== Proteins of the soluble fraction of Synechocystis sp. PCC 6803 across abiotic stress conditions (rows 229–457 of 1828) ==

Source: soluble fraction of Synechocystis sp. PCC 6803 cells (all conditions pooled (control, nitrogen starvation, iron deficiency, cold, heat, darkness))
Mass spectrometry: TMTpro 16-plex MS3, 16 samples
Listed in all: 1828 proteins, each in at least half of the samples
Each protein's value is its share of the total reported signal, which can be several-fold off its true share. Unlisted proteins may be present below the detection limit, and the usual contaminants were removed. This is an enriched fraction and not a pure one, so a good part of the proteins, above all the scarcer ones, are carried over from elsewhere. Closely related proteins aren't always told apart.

229. slr0476 – unknown protein | 0.088%
230. sll0997 – Probable thylakoid lumen protein sll0997 | 0.088%
231. sll1762 – periplasmic protein, putative polar amino acid transport system substrate-binding protein | 0.088%
232. rplM – Large ribosomal subunit protein uL13 | 0.088%
233. sll1358 – putative oxalate decarboxylase, periplasmic protein | 0.087%
234. serS – Serine--tRNA ligase | 0.086%
235. sll1213 – GDP-fucose synthetase | 0.085%
236. purM – Phosphoribosylformylglycinamidine cyclo-ligase | 0.085%
237. rps1A – Small ribosomal subunit protein bS1A | 0.084%
238. sll1682 – alanine dehydrogenase | 0.084%
239. purB – Adenylosuccinate lyase | 0.083%
240. slr1940 – periplasmic protein, function unknown | 0.082%
241. slr1124 – phosphoglycerate mutase | 0.082%
242. clpB2 – Chaperone protein ClpB 2 | 0.081%
243. nusG – Transcription termination/antitermination protein NusG | 0.081%
244. sll1830 – unknown protein | 0.08%
245. slr0657 – aspartate kinase | 0.08%
246. pheS – Phenylalanine--tRNA ligase alpha subunit | 0.08%
247. rpsH – Small ribosomal subunit protein uS8 | 0.08%
248. glyA – Serine hydroxymethyltransferase | 0.08%
249. dxs – 1-deoxy-D-xylulose-5-phosphate synthase | 0.08%
250. glyS – Glycine--tRNA ligase beta subunit | 0.079%
251. rpsU – Small ribosomal subunit protein bS21 | 0.079%
252. sll1775 – Sll1775 protein | 0.079%
253. slr0237 – glycogen operon protein GlgX homolog | 0.079%
254. futA2 – Iron uptake protein A2 | 0.079%
255. slr1540 – mRNA-binding protein | 0.078%
256. petA – Cytochrome f | 0.078%
257. sll1221 – diaphorase subunit of the bidirectional hydrogenase | 0.078%
258. bfrB – Bacterioferritin BfrB | 0.077%
259. sll0830 – Elongation factor G-like protein | 0.077%
260. ispG – 4-hydroxy-3-methylbut-2-en-1-yl diphosphate synthase (ferredoxin) | 0.076%
261. infB – Translation initiation factor IF-2 | 0.076%
262. ffh – Signal recognition particle protein | 0.076%
263. aroC – Chorismate synthase | 0.076%
264. slr0659 – oligopeptidase A | 0.076%
265. cphB – Cyanophycinase | 0.076%
266. slr0782 – L-amino acid dehydrogenase | 0.075%
267. slr1299 – UDP-glucose dehydrogenase | 0.075%
268. ndhK1 – NAD(P)H-quinone oxidoreductase subunit K 1 | 0.074%
269. cysK – Cysteine synthase | 0.074%
270. pyrR – Bifunctional protein PyrR | 0.074%
271. drgA – Protein DrgA | 0.074%
272. dnaK3 – Chaperone protein dnaK3 | 0.074%
273. dapB – 4-hydroxy-tetrahydrodipicolinate reductase | 0.073%
274. ftsZ – Cell division protein FtsZ | 0.073%
275. slr1301 – Slr1301 protein | 0.072%
276. tpiA – Triosephosphate isomerase | 0.071%
277. slr2144 – periplasmic protein, function unknown | 0.071%
278. nadC – Probable nicotinate-nucleotide pyrophosphorylase [carboxylating] | 0.071%
279. rpsP – Small ribosomal subunit protein bS16 | 0.071%
280. glk – Glucokinase | 0.071%
281. murD – UDP-N-acetylmuramoylalanine--D-glutamate ligase | 0.071%
282. purF – Amidophosphoribosyltransferase | 0.07%
283. sll0518 – unknown protein | 0.07%
284. frmA – S-(hydroxymethyl)glutathione dehydrogenase | 0.07%
285. adk1 – Adenylate kinase 1 | 0.07%
286. nifJ – Putative pyruvate-flavodoxin oxidoreductase | 0.07%
287. folE – GTP cyclohydrolase 1 | 0.07%
288. slr0049 – Carboxyaminopropylagmatine dehydrogenase | 0.069%
289. hom – Homoserine dehydrogenase | 0.069%
290. gcvP – Glycine dehydrogenase (decarboxylating) | 0.069%
291. slr7024 – Slr7024 protein | 0.069%
292. fbp – Fructose-1,6-bisphosphatase class 1 | 0.069%
293. valS – Valine--tRNA ligase | 0.068%
294. trpE – Anthranilate synthase component 1 | 0.067%
295. sll0395 – phosphoglycerate mutase | 0.067%
296. slr1934 – pyruvate dehydrogenase E1 component, alpha subunit | 0.067%
297. slr1610 – putative C-3 methyl transferase | 0.067%
298. rpe – Ribulose-phosphate 3-epimerase | 0.067%
299. sll1033 – probable protein phosphatase | 0.066%
300. hemC – Porphobilinogen deaminase | 0.065%
301. ddl – D-alanine--D-alanine ligase | 0.065%
302. pyk2 – Pyruvate kinase 2 | 0.064%
303. por – Light-dependent protochlorophyllide reductase | 0.064%
304. rpmB – Large ribosomal subunit protein bL28 | 0.064%
305. slr0106 – unknown protein | 0.064%
306. slr1266 – Slr1266 protein | 0.063%
307. sll5080 – non-heme chloroperoxidase | 0.063%
308. asd – Aspartate-semialdehyde dehydrogenase | 0.063%
309. hemE – Uroporphyrinogen decarboxylase | 0.063%
310. slr1772 – probable hydrolase, periplasmic protein | 0.062%
311. gshB – Glutathione synthetase | 0.062%
312. sll1049 – Sll1049 protein | 0.062%
313. ndhH – NAD(P)H-quinone oxidoreductase subunit H | 0.061%
314. sll1290 – Uncharacterized ribonuclease sll1290 | 0.061%
315. gltX – Glutamate--tRNA ligase | 0.061%
316. kaiC1 – Circadian clock oscillator protein KaiC 1 | 0.06%
317. sll0524 – Sll0524 protein | 0.06%
318. slr1666 – pleiotropic regulatory protein homolog | 0.06%
319. rplR – Large ribosomal subunit protein uL18 | 0.06%
320. ppsA – Phosphoenolpyruvate synthase | 0.06%
321. slr1616 – unknown protein | 0.059%
322. proA2 – Gamma-glutamyl phosphate reductase 2 | 0.059%
323. rplJ – Large ribosomal subunit protein uL10 | 0.058%
324. rpmE – Large ribosomal subunit protein bL31 | 0.058%
325. ccmL – Carboxysome shell vertex protein CcmL | 0.058%
326. slr1794 – probable anion transporting ATPase | 0.057%
327. slr1411 – Putative nickel insertion protein | 0.056%
328. pyrE – Orotate phosphoribosyltransferase | 0.056%
329. sll1298 – Putative carboxymethylenebutenolidase | 0.056%
330. rplK – Large ribosomal subunit protein uL11 | 0.056%
331. sll1583 – unknown protein | 0.056%
332. sll1456 – unknown protein | 0.056%
333. sll0185 – Sll0185 protein | 0.056%
334. bioU – (S)-8-amino-7-oxononanoate synthase BioU | 0.055%
335. sll1771 – protein serin-threonin phosphatase | 0.055%
336. argF – Ornithine carbamoyltransferase | 0.055%
337. dnaN – Beta sliding clamp | 0.055%
338. mfd – Transcription-repair-coupling factor | 0.055%
339. chlP – Geranylgeranyl diphosphate reductase | 0.055%
340. ispH – 4-hydroxy-3-methylbut-2-enyl diphosphate reductase | 0.055%
341. sll0320 – probable ribonuclease D | 0.054%
342. thiC – Phosphomethylpyrimidine synthase | 0.054%
343. rplQ – Large ribosomal subunit protein bL17 | 0.054%
344. mrgA – Protein MrgA | 0.054%
345. sll0755 – Putative peroxiredoxin sll0755 | 0.054%
346. sll0236 – unknown protein | 0.053%
347. slr2072 – L-threonine deaminase | 0.053%
348. slr1334 – phosphoglucomutase/phosphomannomutase | 0.053%
349. zam – Acetazolamide conferring resistance protein zam | 0.052%
350. ggpS – Glucosylglycerol-phosphate synthase | 0.052%
351. slr1854 – unknown protein | 0.052%
352. pyrH – Uridylate kinase | 0.052%
353. slr0039 – Uncharacterized protein slr0039 | 0.051%
354. rpmF – Large ribosomal subunit protein bL32 | 0.051%
355. slr8030 – Slr8030 protein | 0.051%
356. ndk – Nucleoside diphosphate kinase | 0.051%
357. slr0374 – Uncharacterized AAA domain-containing protein ycf46 | 0.051%
358. trpS – Tryptophan--tRNA ligase | 0.051%
359. folD – Bifunctional protein FolD | 0.051%
360. rplL – Large ribosomal subunit protein bL12 | 0.051%
361. rpsT – Small ribosomal subunit protein bS20 | 0.05%
362. uvrA – UvrABC system protein A | 0.05%
363. slr1028 – unknown protein | 0.05%
364. sll1951 – S-layer protein | 0.05%
365. sll1218 – hypothetical protein YCF39 | 0.05%
366. sll1967 – Uncharacterized RNA methyltransferase sll1967 | 0.049%
367. sll0588 – unknown protein | 0.049%
368. sll0934 – carboxysome formation protein CcmA | 0.049%
369. sll1530 – unknown protein | 0.049%
370. proA1 – Gamma-glutamyl phosphate reductase 1 | 0.049%
371. crhR – RNA helicase CrhR | 0.049%
372. ppk – Polyphosphate kinase | 0.049%
373. fabF – 3-oxoacyl-[acyl-carrier-protein] synthase 2 | 0.048%
374. gpmI – 2,3-bisphosphoglycerate-independent phosphoglycerate mutase | 0.048%
375. fmt – Methionyl-tRNA formyltransferase | 0.048%
376. speA2 – Biosynthetic arginine decarboxylase 2 | 0.048%
377. slr0743 – similar to N utilization substance protein | 0.048%
378. prfA – Peptide chain release factor 1 | 0.048%
379. slr0244 – Slr0244 protein | 0.048%
380. slr2005 – periplasmic protein, function unknown | 0.047%
381. atpG – ATP synthase gamma chain | 0.047%
382. sll7090 – unknown protein | 0.047%
383. sigA – RNA polymerase sigma factor SigA | 0.047%
384. sll0103 – Uncharacterized protein sll0103 | 0.046%
385. argD – Acetylornithine aminotransferase | 0.046%
386. sll1496 – mannose-1-phosphate guanyltransferase | 0.046%
387. slr1924 – D-alanyl-D-alanine carboxypeptidase, periplasmic protein | 0.045%
388. raf1 – RuBisCO accumulation factor 1 | 0.045%
389. sll0936 – Uncharacterized protein sll0936 | 0.045%
390. slr0876 – Slr0876 protein | 0.045%
391. slr1506 – Slr1506 protein | 0.045%
392. slr0006 – unknown protein | 0.045%
393. sll0136 – aminopeptidase P | 0.045%
394. slr0537 – Uncharacterized sugar kinase slr0537 | 0.045%
395. slr0280 – Slr0280 protein | 0.045%
396. slr0721 – malic enzyme | 0.044%
397. sll0069 – Sll0069 protein | 0.044%
398. psbU – Photosystem II extrinsic protein U | 0.044%
399. aspC – Aspartate aminotransferase | 0.043%
400. rplP – Large ribosomal subunit protein uL16 | 0.043%
401. sll0623 – unknown protein | 0.043%
402. sll1688 – threonine synthase | 0.043%
403. rpmA – Large ribosomal subunit protein bL27 | 0.043%
404. slr1103 – Slr1103 protein | 0.043%
405. mrp – Iron-sulfur cluster carrier protein | 0.042%
406. slr0074 – Iron-sulfur cluster assembly SufBD family protein slr0074 | 0.042%
407. slr1615 – perosamine synthetase | 0.042%
408. sll1641 – glutamate decarboxylase | 0.042%
409. sll0601 – Deaminated glutathione amidase | 0.042%
410. nadK2 – NAD kinase 2 | 0.042%
411. cpcT – Chromophore lyase CpcT/CpeT | 0.042%
412. slr1220 – Slr1220 protein | 0.041%
413. sll0422 – Isoaspartyl peptidase/L-asparaginase | 0.041%
414. argH – Argininosuccinate lyase | 0.041%
415. slr0697 – 5-oxoprolinase homolog | 0.041%
416. slr1223 – Epimerase family protein slr1223 | 0.041%
417. nnr – Bifunctional NAD(P)H-hydrate repair enzyme Nnr | 0.041%
418. sll1594 – ndhF3 operon transcriptional regulator, LysR family protein | 0.041%
419. slr1658 – unknown protein | 0.04%
420. slr0013 – Slr0013 protein | 0.04%
421. argS – Arginine--tRNA ligase | 0.04%
422. adhA – Aldehyde reductase AdhA | 0.04%
423. slr0907 – unknown protein | 0.04%
424. slr2088 – acetohydroxy acid synthase | 0.04%
425. sll1226 – hydrogenase subunit of the bidirectional hydrogenase | 0.04%
426. mtnP – S-methyl-5'-thioadenosine phosphorylase | 0.039%
427. sll0680 – phosphate-binding periplasmic protein precursor (PBP) | 0.039%
428. rpsS – Small ribosomal subunit protein uS19 | 0.039%
429. glgA2 – Probable glycogen synthase 2 | 0.039%
430. carA – Carbamoyl phosphate synthase small chain | 0.039%
431. sll1561 – proline oxidase | 0.039%
432. sll1306 – periplasmic protein, function unknown | 0.039%
433. sll0180 – Sll0180 protein | 0.039%
434. hpf – Ribosome hibernation promotion factor | 0.039%
435. sll1106 – Sll1106 protein | 0.038%
436. bfrA – Bacterial ferritin | 0.038%
437. queD – 6-carboxy-5,6,7,8-tetrahydropterin synthase | 0.037%
438. argB – Acetylglutamate kinase | 0.037%
439. apt – Adenine phosphoribosyltransferase | 0.037%
440. rplY – Large ribosomal subunit protein bL25 | 0.037%
441. pgl – 6-phosphogluconolactonase | 0.037%
442. sll0166 – a fusion protein between uroporphyrinogen-III C-methyltransferase (CobA/CorA) and uroporphyrinogen-III synthase (HemD) | 0.037%
443. rpmC – Large ribosomal subunit protein uL29 | 0.036%
444. sll0319 – periplasmic protein, function unknown | 0.036%
445. slr1406 – periplasmic protein, function unknown | 0.036%
446. slr0689 – Slr0689 protein | 0.036%
447. sll1143 – ATP-dependent helicase PcrA | 0.036%
448. slr0605 – Slr0605 protein | 0.036%
449. trpB – Tryptophan synthase beta chain | 0.035%
450. sll0148 – Sll0148 protein | 0.035%
451. sll1835 – periplasmic protein, function unknown | 0.035%
452. slr0051 – periplasmic beta-type carbonic anhydrase | 0.035%
453. chlI – Magnesium-chelatase subunit ChlI | 0.035%
454. prs – Ribose-phosphate pyrophosphokinase | 0.035%
455. slr0076 – Iron-sulfur cluster assembly SufBD family protein slr0076 | 0.034%
456. murC – UDP-N-acetylmuramate--L-alanine ligase | 0.034%
457. sll8049 – type I site-specific deoxyribonuclease chain R | 0.034%